Title: Kdm8 – Bifunctional peptidase and arginyl-hydroxylase JMJD5, Mus musculus

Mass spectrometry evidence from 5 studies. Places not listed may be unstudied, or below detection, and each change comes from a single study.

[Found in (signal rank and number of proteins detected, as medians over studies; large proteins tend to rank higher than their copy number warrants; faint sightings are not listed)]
* IMG microglial cells: #5500 of 8300 (1 study)
* liver: #7300 of 11000 (1 study)

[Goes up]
* B cells purified from lymph nodes of adult C57BL/6 mice; anti-CD40 + IL-4 (40 h) vs naive: 2.6x (n=3)
* B cells purified from lymph nodes of adult C57BL/6 mice; anti-IgM + anti-CD40 (40 h) vs naive: 4.1x (n=3)
* B cells purified from lymph nodes of adult C57BL/6 mice; anti-IgM + anti-CD40 + IL-4 (40 h) vs naive: 5.6x (n=3)
* B cells purified from lymph nodes of adult C57BL/6 mice; anti-IgM + IL-4 (40 h) vs naive: 3.7x (n=3)
* decellularized extracellular matrix of colon from mice; DSS colitis day 10 vs healthy: quantified only in DSS day 10 (n=5)
* decellularized extracellular matrix of colon from mice; DSS colitis day 38 vs healthy: quantified only in DSS day 38 (n=5)

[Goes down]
* membrane fraction of bone marrow cells from INR leukemic mice cultured ex vivo; methyl beta-cyclodextrin (24 h) vs vehicle: 1.5x (n=3)